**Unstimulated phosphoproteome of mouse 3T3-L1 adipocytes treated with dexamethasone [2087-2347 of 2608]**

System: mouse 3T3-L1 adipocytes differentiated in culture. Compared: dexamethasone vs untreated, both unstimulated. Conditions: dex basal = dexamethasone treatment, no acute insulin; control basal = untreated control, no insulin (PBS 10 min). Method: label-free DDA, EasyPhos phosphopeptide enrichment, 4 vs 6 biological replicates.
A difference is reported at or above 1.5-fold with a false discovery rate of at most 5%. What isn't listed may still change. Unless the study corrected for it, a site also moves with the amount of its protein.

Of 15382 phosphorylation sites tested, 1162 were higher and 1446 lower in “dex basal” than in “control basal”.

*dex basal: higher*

| gene name | site | accession | fold change | consistent replicates |
| --- | --- | --- | --- | --- |
| Ahnak | S4678 | E9Q616 | 1.6x | 4/4 |
| Brd4 | S1086 | Q9ESU6 | 1.6x | 4/4 |
| Bclaf1 | S529 | Q8K019 | 1.6x | 4/4 |
| Srrm2 | S2084 | Q8BTI8 | 1.6x | 4/4 |
| Gigyf1 | S137 | Q99MR1 | 1.6x | 4/4 |
| Cobll1 | S546 | Q3UMF0 | 1.6x | 4/4 |
| Amotl2 | S184 | Q8K371 | 1.6x | 4/4 |
| Tmem131 | S1645 | O70472 | 1.6x | 4/4 |
| Serbp1 | S152 | Q9CY58 | 1.6x | 4/4 |
| Stub1 | S24 | Q9WUD1 | 1.6x | 4/4 |
| Znf318 | S557 | Q99PP2 | 1.6x | 4/4 |
| Zc3h13 | S77 | E9Q784 | 1.6x | 4/4 |
| Ppp1r12c | S431 | Q3UMT1 | 1.6x | 4/4 |
| Maml1 | S45 | Q6T264 | 1.6x | 4/4 |
| Srrm2 | S1832 and/or S1834 and/or T1836 | Q8BTI8 | 1.6x | 4/4 |
| Ncoa2 | S499 | Q61026 | 1.6x | 3/3 |
| Numa1 | S1221 | E9Q7G0 | 1.6x | 4/4 |
| Zc3h13 | S1484 | E9Q784 | 1.6x | 4/4 |
| Zc3h13 | S704 | E9Q784 | 1.6x | 4/4 |
| Srrm2 | S875 | Q8BTI8 | 1.6x | 4/4 |
| Pnn | S96 | O35691 | 1.6x | 4/4 |
| Cavin2 | T33 | Q63918 | 1.6x | 4/4 |
| Fam83h | S926 | Q148V8 | 1.6x | 4/4 |
| Lmo7 | S1020 | E9PYF4 | 1.6x | 4/4 |
| Ralgapb | S710 | Q8BQZ4 | 1.6x | 4/4 |
| Eaf1 | S165 | Q9D4C5 | 1.6x | 4/4 |
| Srrm2 | S775 | Q8BTI8 | 1.6x | 4/4 |
| Wapl | S77 | Q65Z40 | 1.6x | 4/4 |
| Ssbp2 | T333 | Q9CYZ8 | 1.6x | 4/4 |
| R3hdm2 | S381 | Q80TM6 | 1.6x | 4/4 |
| Caprin1 | S304 | Q60865 | 1.6x | 4/4 |
| Klf3 | S71 | Q60980 | 1.6x | 4/4 |
| Atf7 | S242 | Q8R0S1 | 1.6x | 4/4 |
| Ncbp3 | S25 | Q8BZR9 | 1.6x | 4/4 |
| Asf1a | S166 | Q9CQE6 | 1.6x | 4/4 |
| Tex2 | S294 | Q6ZPJ0 | 1.6x | 4/4 |
| Pcm1 | S1855 | Q9R0L6 | 1.6x | 4/4 |
| Aff1 | S197 | O88573 | 1.6x | 4/4 |
| Dlc1 | S86 | Q9R0Z9 | 1.6x | 4/4 |
| Sorbs1 | S1205 | Q62417 | 1.6x | 4/4 |
| Aarsd1 | S409 | Q3THG9 | 1.6x | 4/4 |
| Limd1 | S659 | Q9QXD8 | 1.6x | 4/4 |
| Sap130 | S274 | Q8BIH0 | 1.6x | 4/4 |
| Aldoa | S46 | P05064 | 1.6x | 4/4 |
| Khsrp | S481 | Q3U0V1 | 1.6x | 4/4 |
| Emsy | T171 and/or S173 | Q8BMB0 | 1.6x | 4/4 |
| Srrm2 | S2019 and/or T2021 and/or S2023 | Q8BTI8 | 1.6x | 4/4 |
| Zc3h13 | S907 | E9Q784 | 1.6x | 4/4 |
| Ifngr1 | S370 | P15261 | 1.6x | 4/4 |
| Ankrd17 | S2041 | Q99NH0 | 1.6x | 4/4 |
| Jade3 | S774 and/or S776 | Q6IE82 | 1.6x | 4/4 |
| Srrm2 | S1994 | Q8BTI8 | 1.6x | 4/4 |
| Pvr | S381 | Q8K094 | 1.6x | 4/4 |
| Srrm2 | T841 | Q8BTI8 | 1.6x | 4/4 |
| Bclaf1 | S284 | Q8K019 | 1.6x | 4/4 |
| Etfa | S140 | Q99LC5 | 1.6x | 4/4 |
| Thrap3 | S379 | Q569Z6 | 1.6x | 4/4 |
| Baiap2 | S455 | Q8BKX1 | 1.6x | 4/4 |
| Uimc1 | S665 | Q5U5Q9 | 1.6x | 4/4 |
| Ramac | S5 | Q9CQY2 | 1.6x | 3/3 |
| Rps28 | S23 | P62858 | 1.6x | 4/4 |
| Reps1 | S708 | O54916 | 1.6x | 4/4 |
| Ftsj3 | S576 | Q9DBE9 | 1.6x | 4/4 |
| Srrm2 | S1982 | Q8BTI8 | 1.6x | 4/4 |
| Son | S256 | Q9QX47 | 1.6x | 4/4 |
| Hnrnpd | S190 | Q60668 | 1.6x | 4/4 |
| Rexo1 | S487 | Q7TT28 | 1.6x | 4/4 |
| Srrm2 | S1399 | Q8BTI8 | 1.6x | 4/4 |
| S100a13 | S32 | P97352 | 1.6x | 4/4 |
| Safb | S626 | D3YXK2 | 1.6x | 4/4 |
| Nup153 | S339 | E9Q3G8 | 1.6x | 4/4 |
| Mdc1 | S168 | Q5PSV9 | 1.6x | 4/4 |
| Bclaf1 | S289 | Q8K019 | 1.6x | 4/4 |
| Zfp36l2 | S127 | P23949 | 1.6x | 4/4 |
| Crtc3 | S62 | Q91X84 | 1.6x | 4/4 |
| Tfpt | S180 | Q3U1J1 | 1.6x | 4/4 |
| Ahnak | S257 | E9Q616 | 1.6x | 4/4 |
| Larp1 | T765 | Q6ZQ58 | 1.6x | 4/4 |
| Srrm2 | S1400 | Q8BTI8 | 1.6x | 4/4 |
| Safb2 | T593 | Q80YR5 | 1.6x | 4/4 |
| Ubqln2 | S25 | Q9QZM0 | 1.6x | 4/4 |
| Mtus1 | S751 | Q5HZI1 | 1.5x | 3/3 |
| Fbrs | T434 | Q8R089 | 1.5x | 4/4 |
| Clic4 | S236 | Q9QYB1 | 1.5x | 4/4 |
| Mier1 | S121 | Q5UAK0 | 1.5x | 4/4 |
| Gpalpp1 | S104 | Q69ZC8 | 1.5x | 4/4 |
| Cavin3 | S4 | Q91VJ2 | 1.5x | 4/4 |
| Ubn2 | S236 | Q80WC1 | 1.5x | 4/4 |
| Bclaf1 | S177 | Q8K019 | 1.5x | 4/4 |
| Brd8 | S456 | Q8R3B7 | 1.5x | 4/4 |
| Cstf2t | S579 | Q8C7E9 | 1.5x | 4/4 |
| Safb2 | S95 | Q80YR5 | 1.5x | 4/4 |
| Fam53c | S299 | Q8BXQ8 | 1.5x | 4/4 |
| Brd4 | S1153 | Q9ESU6 | 1.5x | 4/4 |
| Srrm2 | S1360 | Q8BTI8 | 1.5x | 4/4 |
| Safb | S235 | D3YXK2 | 1.5x | 4/4 |
| Capg | S341 | P24452 | 1.5x | 4/4 |
| Brd4 | S471 | Q9ESU6 | 1.5x | 4/4 |
| Tnrc6c | T776 | Q3UHC0 | 1.5x | 4/4 |
| R3hdm1 | S381 | E9Q9Q2 | 1.5x | 4/4 |
| Fam83h | S904 | Q148V8 | 1.5x | 4/4 |
| Htatsf1 | S528 | Q8BGC0 | 1.5x | 4/4 |
| Cep170b | T338 | Q80U49 | 1.5x | 4/4 |
| Tra2b | T201 | P62996 | 1.5x | 4/4 |
| Ncoa6 | S1552 | Q9JL19 | 1.5x | 3/3 |
| Nudc | T108 | O35685 | 1.5x | 4/4 |
| Mllt10 | S691 | O54826 | 1.5x | 4/4 |
| Rbm20 | S1065 | Q3UQS8 | 1.5x | 4/4 |
| Zhx3 | S703 | Q8C0Q2 | 1.5x | 4/4 |
| Foxc2 | S239 | Q61850 | 1.5x | 4/4 |
| Srrm2 | S1984 and/or T1986 | Q8BTI8 | 1.5x | 4/4 |
| Nudc | T99 | O35685 | 1.5x | 4/4 |
| Bclaf1 | S656 | Q8K019 | 1.5x | 4/4 |
| Sash1 | S241 | P59808 | 1.5x | 4/4 |
| Tpr | S453 | F6ZDS4 | 1.5x | 4/4 |
| Uaca | S280 | Q8CGB3 | 1.5x | 4/4 |
| Fam83h | S915 | Q148V8 | 1.5x | 4/4 |
| Nup98 | T670 | Q6PFD9 | 1.5x | 4/4 |
| Mlxipl | S614 | Q99MZ3 | 1.5x | 4/4 |

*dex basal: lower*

| gene | residue | accession | fold change | consistent replicates |
| --- | --- | --- | --- | --- |
| Adcy6 | S53 | Q01341 | 1.9x | 4/4 |
| Usp20 | S132 and/or S134 | Q8C6M1 | 1.9x | 4/4 |
| Filip1l | S1080 | Q6P6L0 | 1.9x | 4/4 |
| Vcp | S748 | Q01853 | 1.9x | 4/4 |
| Reep4 | S152 | Q8K072 | 1.9x | 4/4 |
| Add1 | T614 | Q9QYC0 | 1.9x | 4/4 |
| Rtn4 | S16 | Q99P72 | 1.9x | 4/4 |
| Selenon | S13 | D3Z2R5 | 1.9x | 4/4 |
| Nrbp2 | S20 | Q91V36 | 1.9x | 4/4 |
| Stx12 | S92 | Q9ER00 | 1.9x | 4/4 |
| Ercc4 | S363 | Q9QZD4 | 1.9x | 3/3 |
| Eepd1 | S106 | Q3TGW2 | 1.9x | 4/4 |
| Pkd2 | S810 | O35245 | 1.9x | 4/4 |
| Rspry1 | S50 | Q8BVR6 | 1.9x | 4/4 |
| Cldn15 | S211 | Q9Z0S5 | 1.9x | 3/3 |
| Hmox1 | S242 | P14901 | 1.9x | 4/4 |
| Sipa1l1 | S1564 | Q8C0T5 | 1.9x | 4/4 |
| Pitpnm2 | S630 | Q6ZPQ6 | 1.9x | 4/4 |
| Ttc7b | S160 | E9Q6P5 | 1.9x | 4/4 |
| Trps1 | S127 | Q925H1 | 1.9x | 4/4 |
| Apbb1ip | S507 | Q8R5A3 | 1.9x | 4/4 |
| Ankrd17 | S1705 | Q99NH0 | 1.9x | 4/4 |
| Glcci1 | S136 and/or S139 | Q8K3I9 | 1.9x | 4/4 |
| Gab1 | T504 | Q9QYY0 | 1.9x | 4/4 |
| Raly | T268 | Q64012 | 1.9x | 4/4 |
| Rb1cc1 | S646 | Q9ESK9 | 1.9x | 4/4 |
| Snx17 | S331 | Q8BVL3 | 1.9x | 3/3 |
| Kif13a | S1481 | Q9EQW7 | 1.9x | 4/4 |
| Lyst | S216 | P97412 | 1.9x | 4/4 |
| Bin1 | S324 | O08539 | 1.9x | 4/4 |
| Macf1 | S4615 | Q9QXZ0 | 1.9x | 4/4 |
| Ccnl2 | S345 | Q9JJA7 | 1.8x | 4/4 |
| Wdr24 | S594 and/or S598 | Q8CFJ9 | 1.8x | 4/4 |
| Col6a3 | S1780 | E9PWQ3 | 1.8x | 4/4 |
| Slc7a6 | S32 | Q8BGK6 | 1.8x | 3/3 |
| Rap1a/Rap1b | Y40 | P62835 | 1.8x | 3/3 |
| Znf423 | T1155 | Q80TS5 | 1.8x | 3/3 |
| Msh6 | S14 | P54276 | 1.8x | 4/4 |
| Nfkb1 | S447 | P25799 | 1.8x | 4/4 |
| Pgm1 | S117 | Q9D0F9 | 1.8x | 4/4 |
| Szt2 | S722 | A2A9C3 | 1.8x | 4/4 |
| Ap3b1 | S276 | Q9Z1T1 | 1.8x | 4/4 |
| Psma8/Psma7 | S203 | Q9CWH6 | 1.8x | 4/4 |
| Ablim1 | S475 | Q8K4G5 | 1.8x | 4/4 |
| Ptbp3 | S27 | Q8BHD7 | 1.8x | 4/4 |
| Fasn | S2190 | P19096 | 1.8x | 4/4 |
| Sipa1l2 | S1082 | Q80TE4 | 1.8x | 4/4 |
| Pikfyve | S307 | Q9Z1T6 | 1.8x | 4/4 |
| Mast3 | S1229 | Q3U214 | 1.8x | 4/4 |
| Birc6 | S580 | O88738 | 1.8x | 4/4 |
| Fkbp15 | S310 | Q6P9Q6 | 1.8x | 4/4 |
| Akap11 | S244 | E9Q774 | 1.8x | 4/4 |
| Trim56 | S448 | Q80VI1 | 1.8x | 4/4 |
| Pik3c2a | S261 | Q61194 | 1.8x | 3/3 |
| Trarg1 | S79 | Q8C838 | 1.8x | 4/4 |
| Grk2 | S670 | Q99MK8 | 1.8x | 4/4 |
| Pwwp2b | S210 | E9Q9M8 | 1.8x | 3/3 |
| Senp3 | S175 | Q9EP97 | 1.8x | 4/4 |
| Trps1 | S216 | Q925H1 | 1.8x | 4/4 |
| Kif13b | S1658 | A0A286YCV9 | 1.8x | 4/4 |
| Larp6 | S447 and/or S451 | Q8BN59 | 1.8x | 4/4 |
| Glt8d2 | S43 | Q640P4 | 1.8x | 3/3 |
| Map3k4 | S1241 | O08648 | 1.8x | 4/4 |
| Nfib | S333 | P97863 | 1.8x | 4/4 |
| Rptor | S859 | Q8K4Q0 | 1.8x | 4/4 |
| Gsk3a | Y279 | Q2NL51 | 1.8x | 4/4 |
| Trarg1 | S80 | Q8C838 | 1.8x | 4/4 |
| Ep400 | S735 | Q8CHI8 | 1.8x | 4/4 |
| Nmnat1 | S137 | Q9EPA7 | 1.8x | 3/3 |
| Arhgap12 | S199 | Q8C0D4 | 1.8x | 4/4 |
| Atp2a2 | S663 | O55143 | 1.8x | 4/4 |
| Fasn | S207 | P19096 | 1.8x | 2/2 |
| Smg9 | S53 | Q9DB90 | 1.8x | 4/4 |
| Tom1 | S472 | O88746 | 1.8x | 4/4 |
| Dst | S1970 | Q91ZU6 | 1.8x | 3/3 |
| Apc | S2283 | Q61315 | 1.8x | 3/3 |
| Itfg2 | S219 | Q91WI7 | 1.8x | 3/3 |
| Nmd3 | T470 | Q99L48 | 1.8x | 4/4 |
| Sptbn1 | S2137 | Q62261 | 1.8x | 4/4 |
| Pdzd8 | S960 | B9EJ80 | 1.8x | 3/3 |
| Arap1 | Y234 | Q4LDD4 | 1.8x | 4/4 |
| Zdhhc5 | S529 | Q8VDZ4 | 1.8x | 3/3 |
| Zdhhc5 | S684 | Q8VDZ4 | 1.8x | 3/3 |
| Dyrk1a | Y321 | Q61214 | 1.8x | 4/4 |
| Prp4k | Y849 | Q61136 | 1.8x | 4/4 |
| Ahnak2 | S455 | Q3URZ6 | 1.8x | 4/4 |
| Tmem131 | S1371 | O70472 | 1.8x | 4/4 |
| Map1a | S611 | Q9QYR6 | 1.8x | 4/4 |
| Pi4k2a | S47 | Q2TBE6 | 1.8x | 4/4 |
| Rtn3 | S31 | Q9ES97 | 1.8x | 4/4 |
| Osbpl8 | S328 and/or S331 | B9EJ86 | 1.8x | 4/4 |
| Gbf1 | S1298 | Q6DFZ1 | 1.8x | 4/4 |
| Copa | S173 | Q8CIE6 | 1.8x | 4/4 |
| Niban1 | S581 | Q3UW53 | 1.8x | 4/4 |
| Dact3 | S165 | Q0PHV7 | 1.8x | 2/2 |
| Gys1 | S649 | Q9Z1E4 | 1.8x | 4/4 |
| Fndc3b | S208 | Q6NWW9 | 1.8x | 4/4 |
| Akt1 | S124 | P31750 | 1.8x | 4/4 |
| Mta3 | S547 | Q924K8 | 1.8x | 4/4 |
| Myo18a | S2037 | Q9JMH9 | 1.8x | 4/4 |
| Rps27 | S11 | Q6ZWU9 | 1.8x | 4/4 |
| Msantd2 | S436 | Q6NZR2 | 1.8x | 3/3 |
| Tmem160 | S48 | Q9D938 | 1.8x | 3/3 |
| Map1a | S1606 | Q9QYR6 | 1.8x | 4/4 |
| Mcm2 | S139 | P97310 | 1.8x | 4/4 |
| Copb2 | S860 | O55029 | 1.8x | 4/4 |
| Cmip | S349 | Q9D486 | 1.8x | 4/4 |
| Eif4g1 | S1211 | Q6NZJ6 | 1.8x | 4/4 |
| Gtpbp1 | S25 | O08582 | 1.8x | 4/4 |
| Bltp3a | S942 | B2KF50 | 1.8x | 4/4 |
| Tbc1d9b | S1090 | Q5SVR0 | 1.8x | 4/4 |
| Septin6 | S416 | Q9R1T4 | 1.8x | 4/4 |
| Mcm2 | Y137 | P97310 | 1.8x | 4/4 |
| Gars1 | S643 | Q9CZD3 | 1.8x | 4/4 |
| Atg2b | S1571 | Q80XK6 | 1.7x | 4/4 |
| Chd4 | S421 | Q6PDQ2 | 1.7x | 4/4 |
| Dock7 | S180 | Q8R1A4 | 1.7x | 4/4 |
| Niban1 | S755 | Q3UW53 | 1.7x | 4/4 |
| Ptpn2 | S298 | Q06180 | 1.7x | 4/4 |
| Itpkb | S274 | B2RXC2 | 1.7x | 4/4 |
| Itpkb | S200 | B2RXC2 | 1.7x | 4/4 |
| Med12 | S701 | A2AGH6 | 1.7x | 4/4 |
| Nfib | S328 | P97863 | 1.7x | 4/4 |
| Eepd1 | S112 | Q3TGW2 | 1.7x | 4/4 |
| Akap11 | S910 | E9Q774 | 1.7x | 4/4 |
| Enpp3 | Y217 | Q6DYE8 | 1.7x | 4/4 |
| Tbc1d2b | S959 | Q3U0J8 | 1.7x | 4/4 |
| Asap1 | S1045 | Q9QWY8 | 1.7x | 4/4 |
| Hps4 | S478 | Q99KG7 | 1.7x | 4/4 |
| Anks1a | S668 | P59672 | 1.7x | 4/4 |
| Sf3b1 | T326 and/or T328 | Q99NB9 | 1.7x | 4/4 |
| Micall2 | S655 | Q3TN34 | 1.7x | 4/4 |
| Peak1 | S508 | Q69Z38 | 1.7x | 4/4 |
| Peak1 | T507 | Q69Z38 | 1.7x | 2/2 |
| Ankrd17 | S1631 | Q99NH0 | 1.7x | 4/4 |
| Tfdp1 | S23 | Q08639 | 1.7x | 4/4 |
| Add1 | S431 | Q9QYC0 | 1.7x | 4/4 |
| Add1 | S436 | Q9QYC0 | 1.7x | 4/4 |
| Micall2 | S657 | Q3TN34 | 1.7x | 4/4 |
| Ehbp1l1 | S1444 | Q99MS7 | 1.7x | 4/4 |
| Zeb2 | S731 | Q9R0G7 | 1.7x | 4/4 |
| Ranbp2 | S2113 | Q9ERU9 | 1.7x | 4/4 |